Sus scrofa SLC30A3 – Probable proton-coupled zinc antiporter SLC30A3

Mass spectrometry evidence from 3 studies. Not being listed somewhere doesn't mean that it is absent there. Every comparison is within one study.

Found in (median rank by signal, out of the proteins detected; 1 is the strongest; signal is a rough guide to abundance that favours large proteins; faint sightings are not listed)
  caudate nucleus	rank 2400 of 5100 (1 study)
  lung	rank 2900 of 6100 (1 study)
  cerebral cortex	rank 2600 of 4600 (1 study)
  pancreatic ductal organoids	rank 5400 of 8300 (1 study)